## I79_018906 – Prostaglandin reductase 1 in Cricetulus griseus [G3I5Z5]

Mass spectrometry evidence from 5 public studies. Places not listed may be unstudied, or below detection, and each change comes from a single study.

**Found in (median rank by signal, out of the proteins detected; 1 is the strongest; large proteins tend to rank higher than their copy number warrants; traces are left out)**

CHO-K1 cells — rank 210 of 4400 (3 studies, 210 to 450)
CHO-K1GS cells — rank 1200 of 4700 (1 study)

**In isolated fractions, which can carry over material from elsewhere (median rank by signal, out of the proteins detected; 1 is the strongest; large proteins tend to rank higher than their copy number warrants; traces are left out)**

CHO cells, culture medium — rank 76 of 1400 (1 study)
CHO cells, subcellular fractions pooled — rank 600 of 4600 (1 study)